VMO1 Vitelline membrane outer layer 1 homolog in Macaca mulatta

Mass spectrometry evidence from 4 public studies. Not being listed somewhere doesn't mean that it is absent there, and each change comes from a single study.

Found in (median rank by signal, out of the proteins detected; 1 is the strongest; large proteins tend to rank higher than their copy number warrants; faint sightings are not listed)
- cerebrospinal fluid: #260 of 750 (1 study)
- seminal plasma: #820 of 1600 (1 study)
- pituitary gland: #3600 of 7200 (1 study)

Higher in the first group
- gestation day 110 vs day 85 [albumin-depleted amniotic fluid from pregnant rhesus macaques]: 1.6-fold (n=7)
- gestation day 135 vs day 85 [albumin-depleted amniotic fluid from pregnant rhesus macaques]: 1.7-fold (n=7)